Homo sapiens PDCD6, Programmed cell death protein 6 (entries 1 to 269 of 1079)

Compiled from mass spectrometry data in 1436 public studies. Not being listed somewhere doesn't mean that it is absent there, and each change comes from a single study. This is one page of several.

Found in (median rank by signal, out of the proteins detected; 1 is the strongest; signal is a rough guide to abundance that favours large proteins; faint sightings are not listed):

- NCI-H660 cells; no. 240 of 9500 (1 study)
- NCI-H292 cells; no. 130 of 2000 (1 study)
- colorectal cancer organoids; no. 260 of 6200 (3 studies, 200 to 2600)
- patient-derived tumoroids; no. 330 of 6600 (1 study)
- semen; no. 200 of 1800 (1 study)
- HMy2.C1R cells; no. 440 of 7700 (1 study)
- medulloblastoma tumor; no. 480 of 8300 (1 study)
- hepatocyte-like cells; no. 310 of 3300 (1 study)
- bile duct; no. 370 of 4600 (1 study)
- jejunal enteroids; no. 480 of 6700 (1 study)
- articular chondrocytes; no. 500 of 7200 (1 study)
- HCC1937 cells; no. 400 of 4100 (1 study)
- ACH-3P cells; no. 330 of 2600 (1 study)
- occipital artery; no. 420 of 4200 (1 study)
- A375R cells; no. 490 of 5600 (1 study)
- temporal artery; no. 430 of 4200 (1 study)
- prostate cancer organoids; no. 560 of 7100 (1 study)
- skin tumor; no. 540 of 6500 (1 study)
- pelvis; no. 510 of 5400 (1 study)
- hepatic progenitor cells; no. 400 of 3400 (1 study)
- pelvis bone marrow; no. 530 of 5500 (1 study)
- PEO1 cells; no. 560 of 6300 (1 study)
- trigeminal ganglion; no. 340 of 2300 (1 study)
- organotypic epidermis; no. 590 of 6700 (1 study)
- HGEK-16 gingival keratinocytes (Homo sapiens with Aggregatibacter actinomycetemcomitans); no. 420 of 3300 (1 study)
- sweat; no. 220 of 920 (2 studies, 220 to 230)
- SK-MEL-147 cells; no. 660 of 8000 (1 study)
- H4 cells; no. 540 of 5100 (1 study)
- HGEK-16 gingival keratinocytes; no. 420 of 3100 (1 study)
- MDA-MB-415 cells; no. 490 of 4000 (1 study)
- HUVEC-CS cells; no. 610 of 5900 (1 study)
- medulloblastoma; no. 710 of 7700 (2 studies, 460 to 950)
- MUTZ-3 cells; no. 520 of 4200 (1 study)
- HEK293 Flp-In cells; no. 750 of 8400 (1 study)
- skull bone marrow; no. 540 of 4300 (1 study)
- H1944 cells; no. 420 of 2700 (1 study)
- cultured adipocytes; no. 640 of 6000 (1 study)
- HGEK-16 gingival keratinocytes (Homo sapiens with Aggregatibacter aphrophilus with Aggregatibacter actinomycetemcomitans); no. 480 of 3300 (1 study)
- A431 cells; no. 650 of 6200 (4 studies, 420 to 1900)
- teratoma; no. 490 of 3400 (1 study)
- peripheral blood AML blasts; no. 620 of 5500 (1 study)
- jejunal mucosa; no. 670 of 6400 (1 study)
- HGEK-16 gingival keratinocytes (Homo sapiens with Aggregatibacter aphrophilus); no. 490 of 3300 (1 study)
- SUM159PT cells; no. 630 of 5600 (6 studies, 440 to 2300)
- QBI-293 cells; no. 710 of 7000 (1 study)
- liver endothelial cells; no. 780 of 8400 (1 study)
- OCI-AML3 cells; no. 560 of 4300 (3 studies, 470 to 870)
- double-positive cells; no. 650 of 5800 (1 study)
- vertebra bone marrow; no. 640 of 5400 (1 study)
- PNT1A cells; no. 640 of 5300 (1 study)
- MDA-MB-436 cells; no. 360 of 1600 (1 study)
- 143B cells; no. 600 of 4500 (1 study)
- CaOV3 cells; no. 630 of 5000 (1 study)
- LGG275 astrocytoma cells; no. 650 of 5300 (1 study)
- craniopharyngioma; no. 540 of 3600 (1 study)
- amygdala; no. 380 of 1700 (1 study)
- LM3 cells; no. 660 of 5300 (1 study)
- OV231 cells; no. 790 of 7200 (1 study)
- jejunal enterocytes; no. 730 of 6200 (1 study)
- blood outgrowth endothelial cells; no. 860 of 8300 (1 study)
- brain endothelial cells; no. 880 of 8500 (1 study)
- OVCAR-3 cells; no. 820 of 7300 (3 studies, 480 to 1500)
- neurons; no. 730 of 5800 (1 study)
- LP-1 cells; no. 880 of 8100 (1 study)
- endothelial colony forming cells; no. 890 of 8300 (1 study)
- ovary; no. 590 of 3600 (2 studies, 360 to 820)
- cardiac endothelial cells; no. 900 of 8400 (1 study)
- rectal cancer; no. 620 of 4000 (1 study)
- lung endothelial cells; no. 910 of 8500 (1 study)
- OPM-2 cells; no. 900 of 8100 (1 study)
- PeTa cells; no. 600 of 3700 (1 study)
- skin organoid epidermis; no. 840 of 7100 (1 study)
- EGI-1 cells; no. 760 of 5800 (1 study)
- kidney endothelial cells; no. 930 of 8500 (1 study)
- OVSAHO cells; no. 710 of 5000 (1 study)
- OMM2.5 cells; no. 590 of 3400 (1 study)
- BT-474 cells; no. 780 of 5800 (4 studies, 380 to 1100)
- SK-MEL-2 cells; no. 920 of 8000 (1 study)
- HCT-15 cells; no. 790 of 5900 (2 studies, 730 to 850)
- A549-ACE2 cells (Homo sapiens with Severe acute respiratory syndrome-related coronavirus); no. 780 of 5700 (1 study)
- HT-29 cells; no. 880 of 7100 (6 studies, 340 to 3400)
- T47D cells; no. 680 of 4300 (8 studies, middle half 530 to 1300)
- H4 neuroglioma cells; no. 620 of 3500 (1 study)
- JJN-3 cells; no. 970 of 8400 (1 study)
- OECM-1 cells; no. 860 of 6700 (1 study)
- GAMG cells; no. 890 of 7000 (2 studies, 390 to 1400)
- stem cell-derived islets; no. 730 of 4700 (1 study)
- VCaP cells; no. 850 of 6300 (2 studies, 530 to 1200)
- H441 cells; no. 960 of 7700 (2 studies, 890 to 1000)
- BEAS-2B cells; no. 790 of 5100 (2 studies, 660 to 910)
- MV4-11 cells; no. 880 of 6300 (6 studies, 490 to 1700)
- PC-3 cells; no. 840 of 5800 (10 studies, middle half 680 to 1000)
- hTERT RPE-1 cells; no. 930 of 7100 (3 studies, 900 to 2200)
- iPSC-derived dopaminergic neurons; no. 1000 of 8800 (1 study)
- kidney organoids; no. 690 of 3800 (2 studies, 480 to 900)
- stratum corneum; no. 660 of 3500 (1 study)
- WPMY-1 cells; no. 620 of 3100 (1 study)
- Burkitt lymphoma tumor; no. 780 of 4900 (1 study)
- NCI-H1975 cells; no. 830 of 5500 (2 studies, 710 to 960)
- Huh1 cells; no. 860 of 5900 (2 studies, 560 to 1200)
- colon goblet cells; no. 930 of 6800 (1 study)
- BT12 cells; no. 550 of 2400 (1 study)
- SW620 cells; no. 810 of 5000 (6 studies, 480 to 1500)
- Flp-In 293 cells; no. 1000 of 7700 (1 study)
- thyroid gland; no. 730 of 4100 (2 studies, 570 to 900)
- SK-HEP-1 cells; no. 690 of 3600 (1 study)
- pancreatic cancer cell lines; no. 680 of 3500 (1 study)
- H1299 cells; no. 980 of 7300 (3 studies, 860 to 1900)
- mobilized peripheral blood CD34+ cells; no. 1100 of 8300 (1 study)
- RERF-LC-KJ cells; no. 660 of 3300 (1 study)
- neural progenitor cells; no. 880 of 5700 (5 studies, 440 to 2800)
- SNU-387 cells; no. 930 of 6300 (2 studies, 840 to 1000)
- CD4+ T cells; no. 1000 of 7700 (3 studies, 750 to 1300)
- pheochromocytoma cells; no. 700 of 3600 (1 study)
- RH36 cells; no. 770 of 4300 (1 study)
- thymus; no. 660 of 3100 (1 study)
- SW1463 cells; no. 1100 of 8600 (1 study)
- cerebral cortex; no. 890 of 5500 (5 studies, 570 to 2000)
- thrombus; no. 580 of 2300 (1 study)
- HMEC-1 cells; no. 700 of 3300 (1 study)
- infrarenal aorta; no. 590 of 2300 (1 study)
- KURAMOCHI cells; no. 870 of 5100 (1 study)
- A2780 cells; no. 950 of 6100 (4 studies, 830 to 1500)
- WaGa cells (Homo sapiens with Merkel cell polyomavirus); no. 790 of 4200 (1 study)
- vertebra; no. 930 of 5700 (1 study)
- KYSE-270 cells; no. 1100 of 8300 (1 study)
- entorhinal cortex; no. 860 of 4800 (1 study)
- adrenal gland; no. 980 of 6300 (3 studies, 720 to 1600)
- AMO-1 cells; no. 900 of 5300 (1 study)
- BLM cells; no. 1100 of 7700 (1 study)
- NCI-H838 cells; no. 700 of 3100 (1 study)
- cancer-associated fibroblasts; no. 1000 of 6700 (2 studies, 450 to 1600)
- ocular surface; no. 500 of 1600 (1 study)
- tumor-associated macrophages; no. 850 of 4700 (2 studies, 360 to 1300)
- cholangiocytes; no. 1100 of 7500 (1 study)
- A375 cells; no. 940 of 5600 (14 studies, middle half 740 to 1100)
- MCF7 cells; no. 810 of 4100 (38 studies, middle half 570 to 1200)
- OSU-CLL cells; no. 370 of 840 (1 study)
- LN-229 cells; no. 680 of 2900 (1 study)
- bone marrow; no. 790 of 3800 (2 studies, 670 to 910)
- C3A cells; no. 750 of 3400 (1 study)
- MFM223 and MDA-MB-231 cells; no. 1100 of 6900 (1 study)
- RD cells; no. 1100 of 7700 (2 studies, 970 to 1300)
- HPNE cells; no. 900 of 4900 (1 study)
- sputum; no. 550 of 1800 (3 studies, 530 to 770)
- NLF cells; no. 770 of 3600 (1 study)
- microglia; no. 1100 of 7200 (1 study)
- CD4+CCR6+ T cells; no. 920 of 5000 (1 study)
- DU145 cells; no. 1000 of 6200 (2 studies)
- intestinal epithelial cell monolayers; no. 960 of 5500 (1 study)
- T-REx-293 cells; no. 1100 of 7100 (2 studies, 800 to 1400)
- Ishikawa cells; no. 820 of 3900 (1 study)
- COR-L24 cells; no. 1200 of 8500 (1 study)
- Tig120 fibroblasts; no. 770 of 3500 (1 study)
- U-87 MG cells; no. 950 of 5200 (4 studies, 310 to 1600)
- AsPC-1 cells; no. 830 of 4000 (3 studies, 700 to 1500)
- epiretinal membrane; no. 450 of 1200 (1 study)
- blood; no. 770 of 3400 (1 study)
- Panc-1 cells; no. 1000 of 5900 (7 studies, 780 to 1700)
- intestinal organoid monolayers (Homo sapiens with microbial community); no. 1100 of 6300 (1 study)
- 22Rv1 cells; no. 950 of 5100 (8 studies, middle half 790 to 1300)
- skull; no. 860 of 4200 (2 studies, 720 to 1000)
- substantia nigra; no. 960 of 5200 (1 study)
- buccal epithelial cells; no. 280 of 440 (1 study)
- pluripotent stem cells; no. 1000 of 5600 (1 study)
- LS180 cells; no. 1400 of 11000 (1 study)
- pancreatic cancer cells; no. 1100 of 6300 (3 studies, 880 to 1300)
- NCI-H1650 cells; no. 780 of 3300 (1 study)
- iPSC-derived midbrain dopaminergic neurons; no. 1100 of 6800 (2 studies, 910 to 1300)
- cartilage; no. 340 of 620 (1 study)
- colon organoids; no. 780 of 3300 (3 studies, 710 to 970)
- Calu-3 cells; no. 1200 of 7400 (2 studies, 940 to 1400)
- naive T cells; no. 990 of 5400 (1 study)
- bone marrow plasma cells; no. 850 of 3900 (1 study)
- appendix; no. 610 of 2000 (1 study)
- BT40 cells; no. 920 of 4600 (1 study)
- patient-derived glioblastoma cells; no. 870 of 4100 (1 study)
- Hs 766T cells; no. 670 of 2400 (2 studies, 630 to 710)
- carotid atherosclerotic plaque; no. 750 of 3000 (2 studies, 650 to 860)
- MKL-1 cells (Homo sapiens with Merkel cell polyomavirus); no. 860 of 3900 (1 study)
- MIA PaCa-2 cells; no. 980 of 5100 (13 studies, middle half 870 to 1300)
- placenta barrier model; no. 1200 of 7000 (1 study)
- NB4 cells; no. 970 of 4900 (2 studies, 670 to 1300)
- HCC38 cells; no. 430 of 960 (1 study)
- transplanted colon organoids; no. 950 of 4700 (1 study)
- IMR-90 cells; no. 1200 of 7500 (1 study)
- A549 cells; no. 1100 of 6300 (26 studies, middle half 910 to 1600)
- A431/CCKBR cells; no. 830 of 3500 (1 study)
- SK-MEL-28 cells; no. 1200 of 7000 (2 studies, 1100 to 1300)
- HSMM-C3 cells; no. 900 of 4100 (1 study)
- occipital cortex; no. 860 of 3800 (1 study)
- head and neck squamous cell carcinoma tumor; no. 1300 of 9200 (1 study)
- SK-N-SH cells; no. 800 of 3300 (1 study)
- BT-20 cells; no. 1100 of 6000 (2 studies, 180 to 2000)
- SU-DIPGXIII cells; no. 720 of 2600 (1 study)
- Jurkat cells; no. 1100 of 6300 (16 studies, middle half 850 to 1400)
- SK-N-BE(2)-C cells; no. 970 of 4700 (1 study)
- LNCaP cells; no. 990 of 5000 (8 studies, middle half 730 to 1200)
- umbilical vein endothelial cells; no. 1000 of 5400 (5 studies, 890 to 1400)
- gastric tumor tissue; no. 550 of 1500 (1 study)
- LPS141 cells; no. 1300 of 8200 (1 study)
- mitral valve; no. 770 of 3000 (1 study)
- oral squamous cell carcinoma; no. 960 of 4600 (1 study)
- enteroids; no. 1100 of 6300 (1 study)
- peripheral blood leukemia cells; no. 1100 of 5600 (3 studies, 680 to 1200)
- pancreatic stroma; no. 640 of 2000 (1 study)
- liver metastasis; no. 1200 of 7000 (1 study)
- ovarian tumor; no. 1200 of 7300 (3 studies, 640 to 1500)
- glomeruli; no. 900 of 3800 (2 studies, 680 to 1100)
- cerebellum; no. 890 of 3700 (5 studies, 830 to 2300)
- interventricular septum; no. 1100 of 5400 (1 study)
- parietal cortex; no. 880 of 3700 (1 study)
- gastric tumor stroma; no. 570 of 1500 (1 study)
- esophageal epithelium; no. 730 of 2500 (1 study)
- NCI-H2030 cells; no. 1200 of 6500 (2 studies, 570 to 1800)
- THP-1 cells (Homo sapiens with Semliki Forest virus); no. 1000 of 4900 (1 study)
- glioblastoma cells; no. 1000 of 5000 (6 studies, 720 to 3000)
- HT-1080 cells; no. 1000 of 4600 (4 studies, 670 to 1300)
- hair shaft; no. 310 of 440 (1 study)
- ES-2 cells; no. 1000 of 4800 (1 study)
- H292 cells; no. 600 of 1700 (1 study)
- SW480 cells; no. 1200 of 6500 (9 studies, middle half 690 to 1500)
- leukemic stem/progenitor cells; no. 1300 of 7800 (1 study)
- valve interstitial cells; no. 1300 of 7600 (1 study)
- epidermis; no. 670 of 2100 (4 studies, 320 to 920)
- K562 cells; no. 1100 of 5900 (23 studies, middle half 760 to 1800)
- conventional CD4+ T cells; no. 810 of 3000 (1 study)
- Kasumi-1 cells; no. 1100 of 5200 (2 studies, 610 to 1500)
- peripheral blood leukocytes; no. 950 of 4100 (1 study)
- epithelial cells; no. 800 of 2900 (1 study)
- olfactory bulb; no. 780 of 2700 (1 study)
- mammary gland; no. 460 of 950 (1 study)
- middle temporal gyrus; no. 850 of 3200 (1 study)
- prostate cancer cells; no. 1300 of 7100 (3 studies, 630 to 1300)
- AML cells; no. 1100 of 5800 (4 studies, 640 to 2900)
- iPSC-derived endothelial cells; no. 1200 of 6700 (1 study)
- SK-N-SH cells (Homo sapiens with West Nile virus); no. 850 of 3200 (1 study)
- exocrine pancreas; no. 1100 of 5800 (2 studies, 1000 to 1300)
- CHLA-266 cells; no. 790 of 2700 (1 study)
- SiHa cells; no. 570 of 1400 (1 study)
- thoracic aorta; no. 1200 of 6800 (1 study)
- femoral artery; no. 910 of 3600 (1 study)
- JHOC-5 cells; no. 1300 of 6900 (2 studies, 1200 to 1300)
- regulatory T cells; no. 840 of 3100 (1 study)
- HEK293A cells; no. 1000 of 4400 (1 study)
- HPAF-II cells; no. 940 of 3800 (2 studies, 810 to 1100)
- brain; no. 1000 of 4700 (5 studies, 600 to 1200)
- Calu-3 cells (Homo sapiens with Severe acute respiratory syndrome coronavirus 2); no. 1300 of 7400 (4 studies, 990 to 3000)
- Huh7 cells (Homo sapiens with Dengue virus); no. 650 of 1800 (1 study)
- amniotic fluid cells; no. 720 of 2200 (2 studies, 690 to 760)
- SCaBER cells; no. 1100 of 5400 (1 study)
- A549 cells (Homo sapiens with Severe acute respiratory syndrome coronavirus 2); no. 980 of 4100 (4 studies, 880 to 1800)
- chronic lymphocytic leukemia cells; no. 950 of 3800 (3 studies, 710 to 1100)
- CD3+ T cells; no. 860 of 3100 (1 study)
- A549 cells (Homo sapiens with Influenza A virus); no. 1300 of 7100 (4 studies, 680 to 1700)
- sensorimotor cortex; no. 880 of 3200 (1 study)
- melanoma; no. 1300 of 7300 (3 studies, 660 to 2300)
- CD34+ bone marrow cells; no. 990 of 4100 (1 study)
- T24 cells; no. 850 of 3000 (3 studies, 230 to 1500)
- Panc 10.05 cells; no. 1200 of 5500 (1 study)
- SK-N-SH cells (Homo sapiens with Japanese encephalitis virus); no. 880 of 3200 (1 study)
- T-ALL cells; no. 1100 of 4800 (2 studies, 820 to 1300)
- epidermis of skin equivalent; no. 940 of 3700 (1 study)
- 1321N1 cells; no. 1600 of 11000 (1 study)
- skin fibroblasts; no. 1000 of 4100 (8 studies, middle half 790 to 1400)
- peripheral blood mononuclear cells; no. 1200 of 5900 (5 studies, 970 to 1700)
- HPDE cells; no. 790 of 2500 (1 study)
- brain organoids (Homo sapiens with Oropouche virus); no. 1100 of 5200 (1 study)
- NCI-H1568 cells; no. 1300 of 7200 (1 study)